Heat shock protein/chaperonin (RHTO_07803) in Rhodotorula toruloides

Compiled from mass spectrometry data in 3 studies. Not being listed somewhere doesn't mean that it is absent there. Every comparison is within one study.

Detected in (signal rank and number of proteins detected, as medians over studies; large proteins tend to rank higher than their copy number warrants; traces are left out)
* cultured cells | rank 690 of 2800 (3 studies, 480 to 980)

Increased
* Rhodotorula toruloides cells grown on xylose in batch bioreactors | 120 h stationary phase vs 48 h exponential phase | 1.7× (n=3)
* Rhodotorula toruloides cells grown on xylose in batch bioreactors | 168 h late stationary phase vs 48 h exponential phase | 2× (n=3)

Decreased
* Rhodotorula toruloides CCT 7815 cells grown in batch bioreactors in chemically defined mineral medium | xylose vs glucose as carbon source, exponential phase | 6.6× (n=2)